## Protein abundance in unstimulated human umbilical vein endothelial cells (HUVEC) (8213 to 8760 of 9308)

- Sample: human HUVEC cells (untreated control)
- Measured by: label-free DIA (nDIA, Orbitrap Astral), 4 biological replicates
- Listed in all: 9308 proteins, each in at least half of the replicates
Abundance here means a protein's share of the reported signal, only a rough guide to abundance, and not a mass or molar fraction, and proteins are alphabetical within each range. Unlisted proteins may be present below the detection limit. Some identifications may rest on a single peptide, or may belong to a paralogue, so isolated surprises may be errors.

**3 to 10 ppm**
- A4GALT Lactosylceramide 4-alpha-galactosyltransferase
- ADCK1 AarF domain-containing protein kinase 1
- AJUBA LIM domain-containing protein ajuba
- ALKBH1 Nucleic acid dioxygenase ALKBH1
- AMACR Alpha-methylacyl-CoA racemase
- ANAPC15 Anaphase-promoting complex subunit 15
- ANKIB1 Ankyrin repeat and IBR domain-containing protein 1
- ARHGEF26 Rho guanine nucleotide exchange factor 26
- ARID4A AT-rich interactive domain-containing protein 4A
- ARL5A ADP-ribosylation factor-like protein 5A
- ATP7B Copper-transporting ATPase 2
- AURKA Aurora kinase A
- B3GNT2 N-acetyllactosaminide beta-1,3-N-acetylglucosaminyltransferase 2
- BHMT Betaine--homocysteine S-methyltransferase 1
- BRMS1 Breast cancer metastasis-suppressor 1
- BTN3A3 Butyrophilin subfamily 3 member A3
- CAPRIN2 Caprin-2
- CCDC82 Coiled-coil domain-containing protein 82
- CD40 Tumor necrosis factor receptor superfamily member 5
- CDCA8 Borealin
- CDIN1 CDAN1-interacting nuclease 1
- CDK2AP1 Cyclin-dependent kinase 2-associated protein 1
- CDKN2B Cyclin-dependent kinase 4 inhibitor B
- CDKN2C Cyclin-dependent kinase 4 inhibitor C
- CENPL Centromere protein L
- CENPU Centromere protein U
- CEP104 Centrosomal protein of 104 kDa
- CFI Complement factor I
- CHST12 Carbohydrate sulfotransferase 12
- CIBAR1 CBY1-interacting BAR domain-containing protein 1
- CLCN4 H(+)/Cl(-) exchange transporter 4
- COL10A1 Collagen alpha-1(X) chain
- COMTD1 Catechol O-methyltransferase domain-containing protein 1
- COQ3 Ubiquinone biosynthesis O-methyltransferase, mitochondrial
- CUEDC1 CUE domain-containing protein 1
- CYTL1 Cytokine-like protein 1
- DCLK2 Serine/threonine-protein kinase DCLK2
- DIS3L DIS3-like exonuclease 1
- DLL4 Delta-like protein 4
- DNAL1 Dynein axonemal light chain 1
- DOLPP1 Dolichyldiphosphatase 1
- DSEL Dermatan-sulfate epimerase-like protein
- DYNC1I1 Cytoplasmic dynein 1 intermediate chain 1
- DYNC2I1 Cytoplasmic dynein 2 intermediate chain 1
- ETV3 ETS translocation variant 3
- FAM118A Protein FAM118A
- FBXL2 F-box/LRR-repeat protein 2
- GATAD1 GATA zinc finger domain-containing protein 1
- GDPD5 Glycerophosphodiester phosphodiesterase domain-containing protein 5
- GINM1 Glycoprotein integral membrane protein 1
- GLI3 Transcriptional activator GLI3
- GPRASP2 G-protein coupled receptor-associated sorting protein 2
- GZF1 GDNF-inducible zinc finger protein 1
- HAUS7 HAUS augmin-like complex subunit 7
- HECA Headcase protein homolog
- HILPDA Hypoxia-inducible lipid droplet-associated protein
- HPSE Heparanase
- ICE2 Little elongation complex subunit 2
- IFT46 Intraflagellar transport protein 46 homolog
- IFT80 Intraflagellar transport protein 80 homolog
- KANSL2 KAT8 regulatory NSL complex subunit 2
- KLF12 Krueppel-like factor 12
- KRT17 Keratin, type I cytoskeletal 17
- LEPROT Leptin receptor gene-related protein
- LMBRD2 G-protein coupled receptor-associated protein LMBRD2
- LZTS2 Leucine zipper putative tumor suppressor 2
- MACIR Macrophage immunometabolism regulator
- MEF2A Myocyte-specific enhancer factor 2A
- MEGF6 Multiple epidermal growth factor-like domains protein 6
- MEIS1 Homeobox protein Meis1
- MON1A Vacuolar fusion protein MON1 homolog A
- NCOA1 Nuclear receptor coactivator 1
- NDFIP1 NEDD4 family-interacting protein 1
- NEK4 Serine/threonine-protein kinase Nek4
- NFKBIL1 NF-kappa-B inhibitor-like protein 1
- NID2 Nidogen-2
- NR1H2 Oxysterols receptor LXR-beta
- NUDT8 Mitochondrial coenzyme A diphosphatase NUDT8
- OSCP1 Protein OSCP1
- OSMR Oncostatin-M-specific receptor subunit beta
- PCBP4 Poly(rC)-binding protein 4
- PCMTD2 Protein-L-isoaspartate O-methyltransferase domain-containing protein 2
- PDE1C Dual specificity calcium/calmodulin-dependent 3',5'-cyclic nucleotide phosphodiesterase 1C
- PDE8B High affinity cAMP-specific and IBMX-insensitive 3',5'-cyclic phosphodiesterase 8B
- PDSS1 All trans-polyprenyl-diphosphate synthase PDSS1
- PDSS2 All trans-polyprenyl-diphosphate synthase PDSS2
- PEX10 Peroxisome biogenesis factor 10
- PFKFB2 6-phosphofructo-2-kinase/fructose-2,6-bisphosphatase 2
- PGAP6 Post-GPI attachment to proteins factor 6
- PGF Placenta growth factor
- PIGN GPI ethanolamine phosphate transferase 1
- PLEKHA8 Pleckstrin homology domain-containing family A member 8
- PLEKHJ1 Pleckstrin homology domain-containing family J member 1
- PPP1R3B Protein phosphatase 1 regulatory subunit 3B
- PROSER1 Proline and serine-rich protein 1
- PRR11 Proline-rich protein 11
- PSRC1 Proline/serine-rich coiled-coil protein 1
- PWWP2B PWWP domain-containing protein 2B
- PWWP3A PWWP domain-containing DNA repair factor 3A
- QSER1 Glutamine and serine-rich protein 1
- R3HDM2 R3H domain-containing protein 2
- RAB15 Ras-related protein Rab-15
- RALGDS Ral guanine nucleotide dissociation stimulator
- RAMP2 Receptor activity-modifying protein 2
- RFX7 DNA-binding protein RFX7
- RLIM E3 ubiquitin-protein ligase RLIM
- RNF115 E3 ubiquitin-protein ligase RNF115
- RNF130 E3 ubiquitin-protein ligase RNF130
- RNF7 RING-box protein 2
- SDCCAG8 Serologically defined colon cancer antigen 8
- SETD9 SET domain-containing protein 9
- SFXN5 Sideroflexin-5
- SGK1 Serine/threonine-protein kinase Sgk1
- SH3RF3 E3 ubiquitin-protein ligase SH3RF3
- SHISA2 Protein shisa-2 homolog
- SKA1 SKA complex subunit 1
- SLC16A7 Monocarboxylate transporter 2
- SLC25A14 Brain mitochondrial carrier protein 1
- SLC38A9 Neutral amino acid transporter 9
- SLC4A8 Electroneutral sodium bicarbonate exchanger 1
- SLC66A2 Solute carrier family 66 member 2
- SMIM26 Small integral membrane protein 26
- SPARCL1 SPARC-like protein 1
- SREK1IP1 Protein SREK1IP1
- ST3GAL6 Type 2 lactosamine alpha-2,3-sialyltransferase
- SUV39H2 Histone-lysine N-methyltransferase SUV39H2
- TAF13 Transcription initiation factor TFIID subunit 13
- TAPBPL Tapasin-related protein
- TBC1D12 TBC1 domain family member 12
- TBC1D31 TBC1 domain family member 31
- TBX1 T-box transcription factor TBX1
- TEKT4 Tektin-4
- TICAM1 TIR domain-containing adapter molecule 1
- TICAM2 TIR domain-containing adapter molecule 2
- TINF2 TERF1-interacting nuclear factor 2
- TLR3 Toll-like receptor 3
- TMC7 Transmembrane channel-like protein 7
- TMEM102 Transmembrane protein 102
- TMEM219 Insulin-like growth factor-binding protein 3 receptor
- TMEM248 Transmembrane protein 248
- TMEM260 Protein O-mannosyl-transferase TMEM260
- TMEM67 Meckelin
- TMEM88 Transmembrane protein 88
- TNFSF10 Tumor necrosis factor ligand superfamily member 10
- TRIM44 Tripartite motif-containing protein 44
- TRIM62 E3 ubiquitin-protein ligase TRIM62
- TRIM8 E3 ubiquitin-protein ligase TRIM8
- TRPM7 Transient receptor potential cation channel subfamily M member 7
- TTC3 E3 ubiquitin-protein ligase TTC3
- TTC33 Tetratricopeptide repeat protein 33
- TTC39B Tetratricopeptide repeat protein 39B
- TTF1 Transcription termination factor 1
- TYW3 tRNA wybutosine-synthesizing protein 3 homolog
- VEGFC Vascular endothelial growth factor C
- VHL von Hippel-Lindau disease tumor suppressor
- WDR5B WD repeat-containing protein 5B
- WDR83 WD repeat domain-containing protein 83
- XPR1 Solute carrier family 53 member 1
- YJU2B Probable splicing factor YJU2B
- ZC3H8 Zinc finger CCCH domain-containing protein 8
- ZFAND5 AN1-type zinc finger protein 5
- ZNF280D Zinc finger protein 280D
- ZNF358 Zinc finger protein 358
- ZNF414 Zinc finger protein 414
- ZNF526 Zinc finger protein 526
- ZNF740 Zinc finger protein 740
- ZNF8 Zinc finger protein 8
- ZNF827 Zinc finger protein 827
- ZNRF1 E3 ubiquitin-protein ligase ZNRF1
- ZWINT Outer kinetochore KNL1 complex subunit ZWINT
- ZZZ3 ZZ-type zinc finger-containing protein 3

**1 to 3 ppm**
- AASDH Beta-alanine-activating enzyme
- ABAT 4-aminobutyrate aminotransferase, mitochondrial
- ABCA5 Cholesterol transporter ABCA5
- ABCC10 ATP-binding cassette sub-family C member 10
- ABCG1 ATP-binding cassette sub-family G member 1
- ACAP1 Arf-GAP with coiled-coil, ANK repeat and PH domain-containing protein 1
- ADAMTS18 A disintegrin and metalloproteinase with thrombospondin motifs 18
- ADAMTS7 A disintegrin and metalloproteinase with thrombospondin motifs 7
- ADCY5 Adenylate cyclase type 5
- ADCY7 Adenylate cyclase type 7
- ADNP2 Activity-dependent neuroprotector homeobox protein 2
- AGO4 Protein argonaute-4
- ALS2CL ALS2 C-terminal-like protein
- ALX1 ALX homeobox protein 1
- AMIGO2 Amphoterin-induced protein 2
- AMY1B/AMY1C/AMY1A/… Alpha-amylase 1B
- ANGPT1 Angiopoietin-1
- ANKRD1 Ankyrin repeat domain-containing protein 1
- AP1AR AP-1 complex-associated regulatory protein
- AP5M1 AP-5 complex subunit mu-1
- ARHGAP45 Rho GTPase-activating protein 45
- ARHGEF37 Rho guanine nucleotide exchange factor 37
- ARID3A AT-rich interactive domain-containing protein 3A
- ARMCX5 Armadillo repeat-containing X-linked protein 5
- ARV1 Protein ARV1
- ASB7 Ankyrin repeat and SOCS box protein 7
- ATP10D Phospholipid-transporting ATPase VD
- AXIN1 Axin-1
- AZI2 5-azacytidine-induced protein 2
- B3GALNT1 UDP-GalNAc:beta-1,3-N-acetylgalactosaminyltransferase 1
- B3GALNT2 UDP-GalNAc:beta-1,3-N-acetylgalactosaminyltransferase 2
- BBS1 BBSome complex member BBS1
- BBS4 BBSome complex member BBS4
- BCL2L2 Bcl-2-like protein 2
- BCL9 B-cell CLL/lymphoma 9 protein
- BEND7 BEN domain-containing protein 7
- BIRC5 Baculoviral IAP repeat-containing protein 5
- BMAL1 Basic helix-loop-helix ARNT-like protein 1
- BNC1 Zinc finger protein basonuclin-1
- BNC2 Zinc finger protein basonuclin-2
- BRWD3 Bromodomain and WD repeat-containing protein 3
- C15orf39 Uncharacterized protein C15orf39
- C1orf43 Protein C1orf43
- C2CD3 C2 domain-containing protein 3
- C6orf136 Uncharacterized protein C6orf136
- CADM4 Cell adhesion molecule 4
- CASP9 Caspase-9
- CCDC149 Coiled-coil domain-containing protein 149
- CCND3 G1/S-specific cyclin-D3
- CCNE1 G1/S-specific cyclin-E1
- CDK14 Cyclin-dependent kinase 14
- CDKL5 Cyclin-dependent kinase-like 5
- CDPF1 Cysteine-rich DPF motif domain-containing protein 1
- CENPN Centromere protein N
- CENPX Centromere protein X
- CEP63 Centrosomal protein of 63 kDa
- CEP83 Centrosomal protein of 83 kDa
- CEP89 Centrosomal protein of 89 kDa
- CEP95 Centrosomal protein of 95 kDa
- CETN3 Centrin-3
- CFAP97 Cilia- and flagella-associated protein 97
- CIB1 Calcium and integrin-binding protein 1
- CIITA MHC class II transactivator
- CITED4 Cbp/p300-interacting transactivator 4
- CLDN1 Claudin-1
- CLK4 Dual specificity protein kinase CLK4
- CLOCK Circadian locomoter output cycles protein kaput
- CLUAP1 Clusterin-associated protein 1
- CNIH1 Protein cornichon homolog 1
- CNNM2 Metal transporter CNNM2
- CNST Consortin
- CNTROB Centrobin
- COA1 Cytochrome c oxidase assembly factor 1 homolog
- COL13A1 Collagen alpha-1(XIII) chain
- COL4A5 Collagen alpha-5(IV) chain
- COP1 E3 ubiquitin-protein ligase COP1
- COQ7 NADPH-dependent 3-demethoxyubiquinone 3-hydroxylase, mitochondrial
- COX18 Cytochrome c oxidase assembly protein COX18, mitochondrial
- COX8A Cytochrome c oxidase subunit 8A, mitochondrial
- CPEB4 Cytoplasmic polyadenylation element-binding protein 4
- CPNE7 Copine-7
- CPT1C Palmitoyl thioesterase CPT1C
- CRCP DNA-directed RNA polymerase III subunit RPC9
- CRIPT Cysteine-rich PDZ-binding protein
- CSNK1A1L Casein kinase I isoform alpha-like
- CTDSPL CTD small phosphatase-like protein
- CTSF Cathepsin F
- CYP2S1 Cytochrome P450 2S1
- DCD Dermcidin
- DCP2 m7GpppN-mRNA hydrolase
- DDX43 Probable ATP-dependent RNA helicase DDX43
- DEF8 Differentially expressed in FDCP 8 homolog
- DEPP1 Protein DEPP1
- DESI2 Deubiquitinase DESI2
- DMWD Dystrophia myotonica WD repeat-containing protein
- DNAJC15 DnaJ homolog subfamily C member 15
- DNMT3B DNA (cytosine-5)-methyltransferase 3B
- DOP1A Protein DOP1A
- DTNB Dystrobrevin beta
- DTX2 Probable E3 ubiquitin-protein ligase DTX2
- DUSP6 Dual specificity protein phosphatase 6
- E4F1 Transcription factor E4F1
- EDNRB Endothelin receptor type B
- EEIG1 Early estrogen-induced gene 1 protein
- EIF4E3 Eukaryotic translation initiation factor 4E type 3
- ENPP4 Bis(5'-adenosyl)-triphosphatase ENPP4
- EPB41L4A Band 4.1-like protein 4A
- EPHA5 Ephrin type-A receptor 5
- EXD3 Exonuclease mut-7 homolog
- F11 Coagulation factor XI
- F2RL1 Proteinase-activated receptor 2
- FABP1 Fatty acid-binding protein, liver
- FAM124B Protein FAM124B
- FAM185A Protein FAM185A
- FAM219B Protein FAM219B
- FAM234B Protein FAM234B
- FANCA Fanconi anemia group A protein
- FASTKD3 FAST kinase domain-containing protein 3, mitochondrial
- FBLN2 Fibulin-2
- FBLN7 Fibulin-7
- FBXL7 F-box/LRR-repeat protein 7
- FBXO46 F-box only protein 46
- FBXO6 F-box only protein 6
- FBXW5 F-box/WD repeat-containing protein 5
- FES Tyrosine-protein kinase Fes/Fps
- FICD Protein adenylyltransferase FICD
- FIZ1 Flt3-interacting zinc finger protein 1
- FOXJ2 Forkhead box protein J2
- FOXO3 Forkhead box protein O3
- FUNDC1 FUN14 domain-containing protein 1
- FUOM Fucose mutarotase
- FUT1 Galactoside alpha-(1,2)-fucosyltransferase 1
- FUT4 Alpha-(1,3)-fucosyltransferase 4
- GALNT3 Polypeptide N-acetylgalactosaminyltransferase 3
- GATA2 Endothelial transcription factor GATA-2
- GDPGP1 GDP-D-glucose phosphorylase 1
- GGACT Gamma-glutamylaminecyclotransferase
- GIMAP2 GTPase IMAP family member 2
- GLIPR1 Glioma pathogenesis-related protein 1
- GPATCH2 G patch domain-containing protein 2
- GSTA1 Glutathione S-transferase A1
- HAGHL Hydroxyacylglutathione hydrolase-like protein
- HDAC10 Polyamine deacetylase HDAC10
- HEMK1 MTRF1L release factor glutamine methyltransferase
- HEXD Hexosaminidase D
- HIGD2A HIG1 domain family member 2A, mitochondrial
- HIVEP1 Zinc finger protein 40
- HYCC2 Hyccin 2
- IFFO2 Intermediate filament family orphan 2
- IFRD1 Interferon-related developmental regulator 1
- IFT43 Intraflagellar transport protein 43 homolog
- IGF2 Insulin-like growth factor 2
- IL10RB Interleukin-10 receptor subunit beta
- IL13RA1 Interleukin-13 receptor subunit alpha-1
- IL4I1 L-amino-acid oxidase
- ING1 Inhibitor of growth protein 1
- ING4 Inhibitor of growth protein 4
- INO80B INO80 complex subunit B
- INTS6L Integrator complex subunit 6-like
- IPP Actin-binding protein IPP
- ITGA1 Integrin alpha-1
- ITM2C Integral membrane protein 2C
- JAG2 Protein jagged-2
- JOSD1 Josephin-1
- KATNBL1 KATNB1-like protein 1
- KCTD2 BTB/POZ domain-containing protein KCTD2
- KCTD20 BTB/POZ domain-containing protein KCTD20
- KCTD7 BTB/POZ domain-containing protein KCTD7
- KIF21B Kinesin-like protein KIF21B
- KIT Mast/stem cell growth factor receptor Kit
- KLF6 Krueppel-like factor 6
- KLHL12 Kelch-like protein 12
- KLHL2 Kelch-like protein 2
- KLHL25 Kelch-like protein 25
- KLHL26 Kelch-like protein 26
- KRT5 Keratin, type II cytoskeletal 5
- KRT85 Keratin, type II cuticular Hb5
- LCOR Ligand-dependent corepressor
- LDB2 LIM domain-binding protein 2
- LIPE Hormone-sensitive lipase
- LMTK2 Serine/threonine-protein kinase LMTK2
- LOXL1 Lysyl oxidase homolog 1
- LPAR1 Lysophosphatidic acid receptor 1
- LRP5 Low-density lipoprotein receptor-related protein 5
- LRRC45 Leucine-rich repeat-containing protein 45
- LSM10 U7 snRNA-associated Sm-like protein LSm10
- LSM11 U7 snRNA-associated Sm-like protein LSm11
- LTO1 Protein LTO1 homolog
- LY96 Lymphocyte antigen 96
- MAP9 Microtubule-associated protein 9
- MAPK6 Mitogen-activated protein kinase 6
- MARK4 MAP/microtubule affinity-regulating kinase 4
- MAT1A S-adenosylmethionine synthase isoform type-1
- MDM1 Nuclear protein MDM1
- MED21 Mediator of RNA polymerase II transcription subunit 21
- METAP1D Methionine aminopeptidase 1D, mitochondrial
- METTL18 Histidine protein methyltransferase 1 homolog
- METTL25 Probable methyltransferase-like protein 25
- MFHAS1 Malignant fibrous histiocytoma-amplified sequence 1
- MFSD6 Major facilitator superfamily domain-containing protein 6
- MIGA2 Mitoguardin 2
- MINDY1 Ubiquitin carboxyl-terminal hydrolase MINDY-1
- MITF Microphthalmia-associated transcription factor
- MKNK1 MAP kinase-interacting serine/threonine-protein kinase 1
- MLX Max-like protein X
- MPLKIP M-phase-specific PLK1-interacting protein
- MRAS Ras-related protein M-Ras
- MYO5C Unconventional myosin-Vc
- N4BP3 NEDD4-binding protein 3
- NABP1 SOSS complex subunit B2
- NFATC3 Nuclear factor of activated T-cells, cytoplasmic 3
- NGEF Ephexin-1
- NGRN Neugrin
- NIN Ninein
- NKAPD1 Uncharacterized protein NKAPD1
- NLGN1 Neuroligin-1
- NLGN4Y Neuroligin-4, Y-linked
- NOPCHAP1 NOP protein chaperone 1
- NOTCH3 Neurogenic locus notch homolog protein 3
- NOTCH4 Neurogenic locus notch homolog protein 4
- NR3C2 Mineralocorticoid receptor
- NRG1 Pro-neuregulin-1, membrane-bound isoform
- OGFOD2 2-oxoglutarate and iron-dependent oxygenase domain-containing protein 2
- PARD3B Partitioning defective 3 homolog B
- PBX1 Pre-B-cell leukemia transcription factor 1
- PBX3 Pre-B-cell leukemia transcription factor 3
- PCDH12 Protocadherin-12
- PCDHGB2 Protocadherin gamma-B2
- PCDHGB4 Protocadherin gamma-B4
- PCDHGB5 Protocadherin gamma-B5
- PCDHGB7 Protocadherin gamma-B7
- PCDHGC3 Protocadherin gamma-C3
- PDE4A 3',5'-cyclic-AMP phosphodiesterase 4A
- PELI2 E3 ubiquitin-protein ligase pellino homolog 2
- PEX2 Peroxisome biogenesis factor 2
- PHF1 PHD finger protein 1
- PIAS1 E3 SUMO-protein ligase PIAS1
- PIGA Phosphatidylinositol N-acetylglucosaminyltransferase subunit A
- PIGB GPI alpha-1,2-mannosyltransferase 3
- PIGBOS1 Protein PIGBOS1
- PIGV GPI alpha-1,6-mannosyltransferase 2
- PKNOX1 Homeobox protein PKNOX1
- PLCL1 Inactive phospholipase C-like protein 1
- PLEK Pleckstrin
- PLEKHG1 Pleckstrin homology domain-containing family G member 1
- PLLP Plasmolipin
- POC1B POC1 centriolar protein homolog B
- POLM DNA-directed DNA/RNA polymerase mu
- POLR3H DNA-directed RNA polymerase III subunit RPC8
- PROS1 Vitamin K-dependent protein S
- PRPH Peripherin
- PUSL1 tRNA pseudouridine synthase-like 1
- R3HDM4 R3H domain-containing protein 4
- RAB11FIP2 Rab11 family-interacting protein 2
- RAD51C DNA repair protein RAD51 homolog 3
- RAVER2 Ribonucleoprotein PTB-binding 2
- RCBTB2 RCC1 and BTB domain-containing protein 2
- RCHY1 RING finger and CHY zinc finger domain-containing protein 1
- RENBP N-acylglucosamine 2-epimerase
- REPS2 RalBP1-associated Eps domain-containing protein 2
- RESF1 Retroelement silencing factor 1
- REXO1 RNA exonuclease 1 homolog
- RGMB Repulsive guidance molecule B
- RNASE1 Ribonuclease pancreatic
- RNF121 E3 ubiquitin ligase RNF121
- RNF13 E3 ubiquitin-protein ligase RNF13
- RNF138 E3 ubiquitin-protein ligase RNF138
- RNF168 E3 ubiquitin-protein ligase RNF168
- RNPEPL1 Aminopeptidase RNPEPL1
- RSAD1 Radical S-adenosyl methionine domain-containing protein 1, mitochondrial
- RTEL1 Regulator of telomere elongation helicase 1
- RUSC2 AP-4 complex accessory subunit RUSC2
- RXYLT1 Ribitol-5-phosphate xylosyltransferase 1
- RYBP RING1 and YY1-binding protein
- SALL2 Sal-like protein 2
- SAYSD1 SAYSvFN domain-containing protein 1
- SCLT1 Sodium channel and clathrin linker 1
- SEMA3D Semaphorin-3D
- SENP7 Sentrin-specific protease 7
- SERINC3 Serine incorporator 3
- SESN1 Sestrin-1
- SFT2D2 Vesicle transport protein SFT2B
- SGCE Epsilon-sarcoglycan
- SGMS2 Phosphatidylcholine:ceramide cholinephosphotransferase 2
- SGSM3 Small G protein signaling modulator 3
- SKA2 Spindle and kinetochore-associated protein 2
- SLC10A3 P3 protein
- SLC25A30 Kidney mitochondrial carrier protein 1
- SLC29A3 Equilibrative nucleoside transporter 3
- SLC35A3 UDP-N-acetylglucosamine transporter
- SLC5A3 Sodium/myo-inositol cotransporter
- SLFN13 Schlafen family member 13
- SMAGP Small cell adhesion glycoprotein
- SMIM1 Small integral membrane protein 1
- SMIM8 Small integral membrane protein 8
- SMPD2 Sphingomyelin phosphodiesterase 2
- SMUG1 Single-strand selective monofunctional uracil DNA glycosylase
- SNAPC4 snRNA-activating protein complex subunit 4
- SNRNP35 U11/U12 small nuclear ribonucleoprotein 35 kDa protein
- SNRNP48 U11/U12 small nuclear ribonucleoprotein 48 kDa protein
- SORBS1 Sorbin and SH3 domain-containing protein 1
- SOX13 Transcription factor SOX-13
- SOX4 Transcription factor SOX-4
- SP2 Transcription factor Sp2
- SP4 Transcription factor Sp4
- STX11 Syntaxin-11
- STX1A Syntaxin-1A
- SYNGAP1 Ras/Rap GTPase-activating protein SynGAP
- SYT11 Synaptotagmin-11
- TAF1C TATA box-binding protein-associated factor RNA polymerase I subunit C
- TAL1 T-cell acute lymphocytic leukemia protein 1
- TCEAL1 Transcription elongation factor A protein-like 1
- TCEANC2 Transcription elongation factor A N-terminal and central domain-containing protein 2
- TCHP Trichoplein keratin filament-binding protein
- TCN2 Transcobalamin-2
- TFDP3 Transcription factor Dp family member 3
- TGFBR3 Transforming growth factor beta receptor type 3
- TM2D3 TM2 domain-containing protein 3
- TMBIM1 Protein lifeguard 3
- TMEM120B Transmembrane protein 120B
- TMEM127 Transmembrane protein 127
- TMEM129 E3 ubiquitin-protein ligase TM129
- TMEM141 Transmembrane protein 141
- TMEM18 Transmembrane protein 18
- TMEM184B Transmembrane protein 184B
- TMEM39A Transmembrane protein 39A
- TMEM62 Transmembrane protein 62
- TMEM9B Transmembrane protein 9B
- TMOD2 Tropomodulin-2
- TMTC4 Protein O-mannosyl-transferase TMTC4
- TNFRSF12A Tumor necrosis factor receptor superfamily member 12A
- TNFRSF21 Tumor necrosis factor receptor superfamily member 21
- TNFSF15 Tumor necrosis factor ligand superfamily member 15
- TNKS Poly [ADP-ribose] polymerase tankyrase-1
- TOPBP1 DNA topoisomerase 2-binding protein 1
- TRAF1 TNF receptor-associated factor 1
- TRAF5 TNF receptor-associated factor 5
- TRAK1 Trafficking kinesin-binding protein 1
- TRAPPC14 Trafficking protein particle complex subunit 14
- TRDMT1 tRNA (cytosine(38)-C(5))-methyltransferase
- TRIM2 Tripartite motif-containing protein 2
- TRIM37 E3 ubiquitin-protein ligase TRIM37
- TSKU Tsukushi
- TSPAN31 Tetraspanin-31
- TTC12 Tetratricopeptide repeat protein 12
- TTC7A Tetratricopeptide repeat protein 7A
- TXNDC16 Thioredoxin domain-containing protein 16
- TYSND1 Peroxisomal leader peptide-processing protease
- UBALD2 UBA-like domain-containing protein 2
- UBOX5 RING finger protein 37
- UBXN2A UBX domain-containing protein 2A
- UBXN8 UBX domain-containing protein 8
- UNC50 Protein unc-50 homolog
- UQCC4 Ubiquinol-cytochrome c reductase complex assembly factor 4
- USHBP1 Harmonin-binding protein USHBP1
- USP53 Ubiquitin carboxyl-terminal hydrolase 53
- VCAM1 Vascular cell adhesion protein 1
- WRAP73 WD repeat-containing protein WRAP73
- ZBED4 Zinc finger BED domain-containing protein 4
- ZBTB17 Zinc finger and BTB domain-containing protein 17
- ZBTB9 Zinc finger and BTB domain-containing protein 9
- ZDHHC7 Palmitoyltransferase ZDHHC7
- ZFP90 Zinc finger protein 90 homolog
- ZNF131 Zinc finger protein 131
- ZNF277 Zinc finger protein 277
- ZNF532 Zinc finger protein 532
- ZNF541 Zinc finger protein 541
- ZNF654 Zinc finger protein 654
- ZNF672 Zinc finger protein 672
- ZNF691 Zinc finger protein 691
- ZNF703 Zinc finger protein 703
- ZNF771 Zinc finger protein 771
- ZNF791 Zinc finger protein 791
- ZNHIT3 Zinc finger HIT domain-containing protein 3
- ZSCAN31 Zinc finger and SCAN domain-containing protein 31
- ZSWIM1 Zinc finger SWIM domain-containing protein 1
- ZSWIM6 Zinc finger SWIM domain-containing protein 6